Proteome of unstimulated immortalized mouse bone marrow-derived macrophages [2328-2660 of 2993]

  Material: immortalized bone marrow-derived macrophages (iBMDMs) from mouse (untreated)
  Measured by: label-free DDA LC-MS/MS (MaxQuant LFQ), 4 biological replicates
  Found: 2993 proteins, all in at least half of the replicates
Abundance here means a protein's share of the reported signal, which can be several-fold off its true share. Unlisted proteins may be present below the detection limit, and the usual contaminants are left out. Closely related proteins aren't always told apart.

| gene name | name | abundance (ppm) |
| --- | --- | --- |
| Impa2 | Inositol monophosphatase 2 | 20 |
| Polr2h | DNA-directed RNA polymerases I, II, and III subunit RPABC3 | 20 |
| Stam | Signal transducing adapter molecule 1 | 20 |
| Chtop | Chromatin target of PRMT1 protein | 20 |
| Gnaq | Guanine nucleotide-binding protein G(q) subunit alpha | 20 |
| Rbm15 | RNA-binding protein 15 | 20 |
| Epb41 | Protein 4.1 | 20 |
| Msh6 | DNA mismatch repair protein Msh6 | 20 |
| Mrpl13 | Large ribosomal subunit protein uL13m | 20 |
| Mrpl58 | Large ribosomal subunit protein mL62 | 20 |
| H2-Q4 | Histocompatibility 2, Q region locus 4 | 20 |
| Runx1 | Runt-related transcription factor 1 | 20 |
| Fam114a2 | Protein FAM114A2 | 20 |
| Spout1 | 28S rRNA (uridine-N(3))-methyltransferase | 20 |
| Vamp3 | Vesicle-associated membrane protein 3 | 20 |
| Tacc3 | Transforming acidic coiled-coil-containing protein 3 | 20 |
| Wdr70 | WD repeat-containing protein 70 | 19 |
| Skic8 | Superkiller complex protein 8 | 19 |
| Cdc34 | Ubiquitin-conjugating enzyme E2 R1 | 19 |
| Gins3 | DNA replication complex GINS protein PSF3 | 19 |
| Nelfa | Negative elongation factor A | 19 |
| Nsa2 | Ribosome biogenesis protein NSA2 homolog | 19 |
| Pik3r5 | Phosphoinositide 3-kinase regulatory subunit 5 | 19 |
| Uchl5 | Ubiquitin carboxyl-terminal hydrolase isozyme L5 | 19 |
| Ncbp2as2 | Ncbp2 antisense 2 (head to head) | 19 |
| Cul4b | Cullin-4B | 19 |
| Bles03 | UPF0696 protein C11orf68 homolog | 19 |
| Gcn1 | Stalled ribosome sensor GCN1 | 19 |
| Ubash3b | Ubiquitin-associated and SH3 domain-containing protein B | 19 |
| Celf1 | CUGBP Elav-like family member 1 | 19 |
| Ndc1 | Nucleoporin NDC1 | 19 |
| Nck1 | SH2/SH3 adapter protein Nck1 | 19 |
| Diaph1 | Protein diaphanous homolog 1 | 19 |
| Acsl5 | Long-chain-fatty-acid--CoA ligase 5 | 19 |
| Pmpca | Mitochondrial-processing peptidase subunit alpha | 19 |
| Ide | Insulin-degrading enzyme | 19 |
| Mrps14 | Small ribosomal subunit protein uS14m | 19 |
| Lgals9 | Galectin-9 | 19 |
| Mlkl | Mixed lineage kinase domain-like protein | 19 |
| U2surp | U2 snRNP-associated SURP motif-containing protein | 19 |
| Twf2 | Twinfilin-2 | 19 |
| Abhd11 | sn-1-specific diacylglycerol lipase ABHD11 | 19 |
| Baiap2 | BAR/IMD domain-containing adapter protein 2 | 19 |
| Prpf8 | Pre-mRNA-processing-splicing factor 8 | 19 |
| Rfc3 | Replication factor C subunit 3 | 19 |
| Ankhd1 | Ankyrin repeat and KH domain containing 1 | 19 |
| Timm44 | Mitochondrial import inner membrane translocase subunit TIM44 | 19 |
| Mri1 | Methylthioribose-1-phosphate isomerase | 19 |
| Tbc1d10b | TBC1 domain family member 10B | 19 |
| Rock2 | Rho-associated protein kinase 2 | 19 |
| Ntmt1 | N-terminal Xaa-Pro-Lys N-methyltransferase 1 | 19 |
| Zfp36l2 | mRNA decay activator protein ZFP36L2 | 19 |
| Snrpb2 | U2 small nuclear ribonucleoprotein B'' | 19 |
| Oxr1 | Oxidation resistance protein 1 | 19 |
| Ppp1cc | Serine/threonine-protein phosphatase PP1-gamma catalytic subunit | 19 |
| Rbbp6 | E3 ubiquitin-protein ligase RBBP6 | 19 |
| Tfip11 | Tuftelin-interacting protein 11 | 19 |
| Rnf2 | E3 ubiquitin-protein ligase RING2 | 19 |
| Mrpl55 | Large ribosomal subunit protein mL55 | 18 |
| Hax1 | HCLS1-associated protein X-1 | 18 |
| Lcn2 | Neutrophil gelatinase-associated lipocalin | 18 |
| Mtmr6 | Phosphatidylinositol-3,5-bisphosphate 3-phosphatase MTMR6 | 18 |
| Slc25a13 | Electrogenic aspartate/glutamate antiporter SLC25A13, mitochondrial | 18 |
| Golga3 | Golgin subfamily A member 3 | 18 |
| Fcgr3/Fcgr2 | Low affinity immunoglobulin gamma Fc region receptor III | 18 |
| Mt1 | Metallothionein-1 | 18 |
| Rassf2 | Ras association domain-containing protein 2 | 18 |
| Ctps2 | CTP synthase 2 | 18 |
| Nup88 | Nuclear pore complex protein Nup88 | 18 |
| Ythdf3 | YTH domain-containing family protein 3 | 18 |
| Itgb5 | Integrin beta-5 | 18 |
| Ncbp2 | Nuclear cap-binding protein subunit 2 | 18 |
| Rrp12 | RRP12-like protein | 18 |
| Hspa4l | Heat shock 70 kDa protein 4L | 18 |
| Wbp2 | WW domain-binding protein 2 | 18 |
| Yju2 | Splicing factor YJU2 | 18 |
| Rpa3 | Replication protein A 14 kDa subunit | 18 |
| Fcho2 | F-BAR domain only protein 2 | 18 |
| Mrps31 | Small ribosomal subunit protein mS31 | 18 |
| Afg3l1 | Mitochondrial inner membrane m-AAA protease component AFG3L1 | 18 |
| Rabep2 | Rab GTPase-binding effector protein 2 | 18 |
| Plcb3 | 1-phosphatidylinositol 4,5-bisphosphate phosphodiesterase beta-3 | 18 |
| Ak6 | Adenylate kinase isoenzyme 6 | 18 |
| Supt6h | Transcription elongation factor SPT6 | 18 |
| Parp10 | Protein mono-ADP-ribosyltransferase PARP10 | 18 |
| Gdi1 | Rab GDP dissociation inhibitor alpha | 18 |
| Nek9 | Serine/threonine-protein kinase Nek9 | 18 |
| Frmd4a | FERM domain-containing protein 4A | 18 |
| Pomp | Proteasome maturation protein | 17 |
| Hpf1 | Histone PARylation factor 1 | 17 |
| Eif2b4 | Translation initiation factor eIF2B subunit delta | 17 |
| Edc3 | Enhancer of mRNA-decapping protein 3 | 17 |
| Zcchc8 | Zinc finger CCHC domain-containing protein 8 | 17 |
| Hectd3 | E3 ubiquitin-protein ligase HECTD3 | 17 |
| Ssr4 | Translocon-associated protein subunit delta | 17 |
| Wdr43 | WD repeat-containing protein 43 | 17 |
| Hook3 | Protein Hook homolog 3 | 17 |
| Myo5a | Unconventional myosin-Va | 17 |
| Ppip5k2 | Inositol hexakisphosphate and diphosphoinositol-pentakisphosphate kinase 2 | 17 |
| Ddx20 | Probable ATP-dependent RNA helicase DDX20 | 17 |
| Alkbh7 | Alpha-ketoglutarate-dependent dioxygenase alkB homolog 7, mitochondrial | 17 |
| Vma12 | Vacuolar ATPase assembly protein VMA12 | 17 |
| Med15 | Mediator of RNA polymerase II transcription subunit 15 | 17 |
| Pds5a | Sister chromatid cohesion protein PDS5 homolog A | 17 |
| Rragc/Rragd | Ras-related GTP-binding protein C | 17 |
| Dda1 | DET1- and DDB1-associated protein 1 | 17 |
| Dip2b | Disco-interacting protein 2 homolog B | 17 |
| Trip10 | Cdc42-interacting protein 4 | 17 |
| Trim14 | Tripartite motif-containing protein 14 | 17 |
| Irf5 | Interferon regulatory factor 5 | 17 |
| Usp15 | Ubiquitin carboxyl-terminal hydrolase 15 | 17 |
| Pelp1 | Proline-, glutamic acid- and leucine-rich protein 1 | 17 |
| Nfkb2 | Nuclear factor NF-kappa-B p100 subunit | 17 |
| Rcsd1 | CapZ-interacting protein | 17 |
| Eci2 | Enoyl-CoA delta isomerase 2 | 17 |
| Stau1 | Double-stranded RNA-binding protein Staufen homolog 1 | 17 |
| Rmdn1 | Regulator of microtubule dynamics protein 1 | 17 |
| Isyna1 | Inositol-3-phosphate synthase 1 | 17 |
| Aldh4a1 | Delta-1-pyrroline-5-carboxylate dehydrogenase, mitochondrial | 17 |
| Mospd2 | Motile sperm domain-containing protein 2 | 17 |
| Mrpl21 | Large ribosomal subunit protein bL21m | 17 |
| Adnp | Activity-dependent neuroprotector homeobox protein | 17 |
| Gnpda1 | Glucosamine-6-phosphate deaminase 1 | 17 |
| Sms | Spermine synthase | 17 |
| Rbm26 | RNA-binding protein 26 | 17 |
| Mrpl20 | Large ribosomal subunit protein bL20m | 17 |
| Mitf | Microphthalmia-associated transcription factor | 17 |
| Cnp | 2',3'-cyclic-nucleotide 3'-phosphodiesterase | 17 |
| Cd180 | CD180 antigen | 17 |
| Rbm19 | Probable RNA-binding protein 19 | 17 |
| Dohh | Deoxyhypusine hydroxylase | 16 |
| Tbcc | Tubulin-specific chaperone C | 16 |
| Polr2c | DNA-directed RNA polymerase II subunit RPB3 | 16 |
| Dock8 | Dedicator of cytokinesis protein 8 | 16 |
| Cyb5r3 | NADH-cytochrome b5 reductase 3 | 16 |
| Bag3 | BAG family molecular chaperone regulator 3 | 16 |
| Akr1b7 | Aldo-keto reductase family 1 member B7 | 16 |
| Lyar | Cell growth-regulating nucleolar protein | 16 |
| Rps19bp1 | Active regulator of SIRT1 | 16 |
| Rsu1 | Ras suppressor protein 1 | 16 |
| Htatip2 | Protein HTATIP2 | 16 |
| Eif2b2 | Translation initiation factor eIF2B subunit beta | 16 |
| Ess2 | Splicing factor ESS-2 homolog | 16 |
| Rnf181 | E3 ubiquitin-protein ligase RNF181 | 16 |
| Acsl1 | Long-chain-fatty-acid--CoA ligase 1 | 16 |
| Ckap5 | Cytoskeleton-associated protein 5 | 16 |
| Abhd14b | Putative protein-lysine deacylase ABHD14B | 16 |
| Pter | N-acetyltaurine hydrolase | 16 |
| Zeb2 | Zinc finger E-box-binding homeobox 2 | 16 |
| Pctp | Phosphatidylcholine transfer protein | 16 |
| Dhx58 | ATP-dependent RNA helicase DHX58 | 16 |
| Commd1 | COMM domain-containing protein 1 | 16 |
| Mrps7 | Small ribosomal subunit protein uS7m | 16 |
| Mrps15 | Small ribosomal subunit protein uS15m | 16 |
| Tgfb1 | Transforming growth factor beta-1 proprotein | 16 |
| Sec23a | Protein transport protein Sec23A | 16 |
| Papss1 | Bifunctional 3'-phosphoadenosine 5'-phosphosulfate synthase 1 | 16 |
| Eps8 | Epidermal growth factor receptor kinase substrate 8 | 16 |
| Ddx18 | ATP-dependent RNA helicase DDX18 | 16 |
| Comt | Catechol O-methyltransferase | 16 |
| Ipo7 | Importin-7 | 16 |
| Stambpl1 | AMSH-like protease | 16 |
| Micos13 | MICOS complex subunit MIC13 | 16 |
| Pnpo | Pyridoxine-5'-phosphate oxidase | 16 |
| Anks1a | Ankyrin repeat and SAM domain-containing protein 1A | 16 |
| Gfm1 | Elongation factor G, mitochondrial | 16 |
| Rhot1 | Mitochondrial Rho GTPase 1 | 16 |
| Ddb1 | DNA damage-binding protein 1 | 16 |
| Pmvk | Phosphomevalonate kinase | 16 |
| Pdcd6 | Programmed cell death protein 6 | 16 |
| Smad2/Smad3/Smad9 | Mothers against decapentaplegic homolog 2 | 16 |
| Cstf2t | Cleavage stimulation factor subunit 2 tau variant | 16 |
| Gsk3a | Glycogen synthase kinase-3 alpha | 15 |
| Pip4k2c | Phosphatidylinositol 5-phosphate 4-kinase type-2 gamma | 15 |
| Riox1 | Ribosomal oxygenase 1 | 15 |
| Ccdc6 | Coiled-coil domain-containing protein 6 | 15 |
| Myo18a | Unconventional myosin-XVIIIa | 15 |
| Ptrhd1 | Putative peptidyl-tRNA hydrolase PTRHD1 | 15 |
| Mtch2 | Mitochondrial carrier homolog 2 | 15 |
| Ubxn4 | UBX domain-containing protein 4 | 15 |
| Znf330 | Zinc finger protein 330 | 15 |
| Ube3a | Ubiquitin-protein ligase E3A | 15 |
| Irak4 | Interleukin-1 receptor-associated kinase 4 | 15 |
| Mrps9 | Small ribosomal subunit protein uS9m | 15 |
| Idi1 | Isopentenyl-diphosphate Delta-isomerase 1 | 15 |
| Rwdd4 | RWD domain-containing protein 4 | 15 |
| Prim1 | DNA primase small subunit | 15 |
| Phax | Phosphorylated adapter RNA export protein | 15 |
| Cic | Protein capicua homolog | 15 |
| Hsdl2 | Hydroxysteroid dehydrogenase-like protein 2 | 15 |
| Zc3h13 | Zinc finger CCCH domain-containing protein 13 | 15 |
| Trpv2 | Transient receptor potential cation channel subfamily V member 2 | 15 |
| Wdr74 | WD repeat-containing protein 74 | 15 |
| Ap1g1 | AP-1 complex subunit gamma-1 | 15 |
| Ccdc25 | Coiled-coil domain-containing protein 25 | 15 |
| Wtap | Pre-mRNA-splicing regulator WTAP | 15 |
| Ubr4 | E3 ubiquitin-protein ligase UBR4 | 15 |
| Dph2 | 2-(3-amino-3-carboxypropyl)histidine synthase subunit 2 | 15 |
| Taf9/Taf9b | Transcription initiation factor TFIID subunit 9 | 15 |
| Gba1 | Lysosomal acid glucosylceramidase | 15 |
| Lrmda | Leucine-rich melanocyte differentiation-associated protein | 15 |
| Sun2 | SUN domain-containing protein 2 | 15 |
| Psmb2 | Proteasome subunit beta type-2 | 15 |
| Uba6 | Ubiquitin-like modifier-activating enzyme 6 | 15 |
| Fes | Tyrosine-protein kinase Fes/Fps | 15 |
| Riox2 | Ribosomal oxygenase 2 | 15 |
| Smarcad1 | SWI/SNF-related matrix-associated actin-dependent regulator of chromatin subfamily A containing DEAD/H box 1 | 15 |
| Acbd5 | Acyl-CoA-binding domain-containing protein 5 | 15 |
| Iqgap2 | Ras GTPase-activating-like protein IQGAP2 | 15 |
| Ddx54 | ATP-dependent RNA helicase DDX54 | 15 |
| Cdkn2b | Cyclin-dependent kinase 4 inhibitor B | 15 |
| Eif3m | Eukaryotic translation initiation factor 3 subunit M | 15 |
| Os9 | Protein OS-9 | 15 |
| Ctbp1/Ctbp2 | C-terminal-binding protein 1 | 15 |
| Marco | Macrophage receptor MARCO | 15 |
| Gmppa | Mannose-1-phosphate guanylyltransferase regulatory subunit alpha | 15 |
| Sec24d | SEC24 homolog D, COPII coat complex component | 15 |
| Aacs | Acetoacetyl-CoA synthetase | 15 |
| D17h6s53e | Uncharacterized protein C6orf47 homolog | 15 |
| Rap2c | Ras-related protein Rap-2c | 15 |
| Emg1 | Ribosomal RNA small subunit methyltransferase NEP1 | 15 |
| Rbm38/Rbm24 | RNA-binding protein 38 | 15 |
| Syf2 | Pre-mRNA-splicing factor SYF2 | 15 |
| Il1rn | Interleukin-1 receptor antagonist protein | 15 |
| Mark2 | Serine/threonine-protein kinase MARK2 | 15 |
| Vti1a | Vesicle transport through interaction with t-SNAREs homolog 1A | 15 |
| Cryl1 | Lambda-crystallin homolog | 14 |
| Epb41l1 | Band 4.1-like protein 1 | 14 |
| Dlg1 | Disks large homolog 1 | 14 |
| Svil | Supervillin | 14 |
| Fabp7 | Fatty acid-binding protein, brain | 14 |
| Atxn3 | Ataxin-3 | 14 |
| Ptpn23 | Tyrosine-protein phosphatase non-receptor type 23 | 14 |
| Irgq | Immunity-related GTPase family Q protein | 14 |
| Nosip | Nitric oxide synthase-interacting protein | 14 |
| Ogt | UDP-N-acetylglucosamine--peptide N-acetylglucosaminyltransferase 110 kDa subunit | 14 |
| Asap1 | Arf-GAP with SH3 domain, ANK repeat and PH domain-containing protein 1 | 14 |
| Lig3 | DNA ligase 3 | 14 |
| Lsg1 | Large subunit GTPase 1 homolog | 14 |
| Trafd1 | TRAF-type zinc finger domain-containing protein 1 | 14 |
| Mdc1 | Mediator of DNA damage checkpoint protein 1 | 14 |
| Tox4 | TOX high mobility group box family member 4 | 14 |
| Znf800 | Zinc finger protein 800 | 14 |
| Tbcel | Tubulin-specific chaperone cofactor E-like protein | 14 |
| Eif3l | Eukaryotic translation initiation factor 3 subunit L | 14 |
| Naa25 | N-alpha-acetyltransferase 25, NatB auxiliary subunit | 14 |
| Tut7 | Terminal uridylyltransferase 7 | 14 |
| Znf830 | Zinc finger protein 830 | 14 |
| Gadd45gip1 | Large ribosomal subunit protein mL64 | 14 |
| Erap1 | Endoplasmic reticulum aminopeptidase 1 | 14 |
| Terf2 | Telomeric repeat-binding factor 2 | 14 |
| Tjap1 | Tight junction-associated protein 1 | 14 |
| Nrbp1 | Nuclear receptor-binding protein | 14 |
| Copg2 | Coatomer subunit gamma-2 | 14 |
| Fndc3a | Fibronectin type-III domain-containing protein 3A | 14 |
| Golga4 | Golgin subfamily A member 4 | 14 |
| Dhx38 | Pre-mRNA-splicing factor ATP-dependent RNA helicase PRP16 | 14 |
| Prkaa1 | 5'-AMP-activated protein kinase catalytic subunit alpha-1 | 14 |
| Gnl3l | Guanine nucleotide-binding protein-like 3-like protein | 14 |
| Tsnax | Translin-associated protein X | 14 |
| Snx30 | Sorting nexin-30 | 14 |
| Endog | Endonuclease G, mitochondrial | 14 |
| QNG1 | Queuosine 5'-phosphate N-glycosylase/hydrolase | 13 |
| Pgm3 | Phosphoacetylglucosamine mutase | 13 |
| Tango2 | Transport and Golgi organization 2 homolog | 13 |
| Coasy | Bifunctional coenzyme A synthase | 13 |
| Dnajc9 | DnaJ homolog subfamily C member 9 | 13 |
| Gtf2e2 | General transcription factor IIE subunit 2 | 13 |
| Cstf3 | Cleavage stimulation factor subunit 3 | 13 |
| Actr5 | Actin-related protein 5 | 13 |
| Sh3bp1 | SH3 domain-binding protein 1 | 13 |
| Arhgap1 | Rho GTPase-activating protein 1 | 13 |
| Smyd5 | Protein-lysine N-trimethyltransferase SMYD5 | 13 |
| Sp140 | Sp140 nuclear body protein | 13 |
| Snx15 | Sorting nexin-15 | 13 |
| Akap8l | A-kinase anchor protein 8-like | 13 |
| Cyria | CYFIP-related Rac1 interactor A | 13 |
| Gfpt1 | Glutamine--fructose-6-phosphate aminotransferase [isomerizing] 1 | 13 |
| Pisd | Phosphatidylserine decarboxylase proenzyme, mitochondrial | 13 |
| Lsm2 | U6 snRNA-associated Sm-like protein LSm2 | 13 |
| Setd7 | Histone-lysine N-methyltransferase SETD7 | 13 |
| Niban2 | Protein Niban 2 | 13 |
| Nol8 | Nucleolar protein 8 | 13 |
| Pygb | Glycogen phosphorylase, brain form | 13 |
| Nub1 | NEDD8 ultimate buster 1 | 13 |
| Tor1aip2 | Torsin-1A-interacting protein 2 | 13 |
| Naa30 | N-alpha-acetyltransferase 30 | 13 |
| Uqcc2 | Ubiquinol-cytochrome c reductase complex assembly factor 2 | 13 |
| Ddx47 | Probable ATP-dependent RNA helicase DDX47 | 13 |
| Pccb | Propionyl-CoA carboxylase beta chain, mitochondrial | 13 |
| Borcs5 | BLOC-1-related complex subunit 5 | 13 |
| Kif11 | Kinesin-like protein KIF11 | 13 |
| Lpl | Lipoprotein lipase | 13 |
| Fkbp5 | Peptidyl-prolyl cis-trans isomerase FKBP5 | 13 |
| Msto1 | Protein misato homolog 1 | 13 |
| Fmr1 | Fragile X messenger ribonucleoprotein 1 | 13 |
| Slc25a1 | Tricarboxylate transport protein, mitochondrial | 13 |
| Ddx10 | Probable ATP-dependent RNA helicase DDX10 | 13 |
| Dis3l2 | DIS3-like exonuclease 2 | 13 |
| Pclaf | PCNA-associated factor | 13 |
| Nemf | Ribosome quality control complex subunit NEMF | 13 |
| Ppp2ca | Serine/threonine-protein phosphatase 2A catalytic subunit alpha isoform | 13 |
| Cdk5 | Cyclin-dependent kinase 5 | 12 |
| Mad1l1 | Mitotic spindle assembly checkpoint protein MAD1 | 12 |
| Ppic | Peptidyl-prolyl cis-trans isomerase C | 12 |
| Polb | DNA polymerase beta | 12 |
| Kif15 | Kinesin-like protein KIF15 | 12 |
| Cdk11b | Cyclin-dependent kinase 11B | 12 |
| Uck2/Uck1 | Uridine-cytidine kinase 2 | 12 |
| Usp19 | Ubiquitin carboxyl-terminal hydrolase 19 | 12 |
| Ikzf1 | DNA-binding protein Ikaros | 12 |
| Ppp4r2 | Serine/threonine-protein phosphatase 4 regulatory subunit 2 | 12 |
| Bdh1 | D-beta-hydroxybutyrate dehydrogenase, mitochondrial | 12 |
| Mtco2 | Cytochrome c oxidase subunit 2 | 12 |
| Tnfaip8 | Tumor necrosis factor alpha-induced protein 8 | 12 |
| Papola | Poly(A) polymerase alpha | 12 |
| Nup93 | Nuclear pore complex protein Nup93 | 12 |
| Commd10 | COMM domain-containing protein 10 | 12 |
| Mrpl1 | Large ribosomal subunit protein uL1m | 12 |
| Rtf2 | Replication termination factor 2 | 12 |
| Akap13 | A-kinase anchor protein 13 | 12 |
| Ncor2 | Nuclear receptor corepressor 2 | 12 |
| Lactb2 | Endoribonuclease LACTB2 | 12 |
| Rgs14 | Regulator of G-protein signaling 14 | 12 |
| Tmod1 | Tropomodulin-1 | 12 |
| Klc4 | Kinesin light chain 4 | 12 |
| Acadvl | Very long-chain specific acyl-CoA dehydrogenase, mitochondrial | 12 |
| Polr1d | DNA-directed RNA polymerases I and III subunit RPAC2 | 12 |
| Map2k3 | Dual specificity mitogen-activated protein kinase kinase 3 | 12 |
| Ddx31 | ATP-dependent DNA helicase DDX31 | 12 |
| Aurkb | Aurora kinase B | 12 |
| Flot2 | Flotillin-2 | 12 |
| Cd47 | Leukocyte surface antigen CD47 | 12 |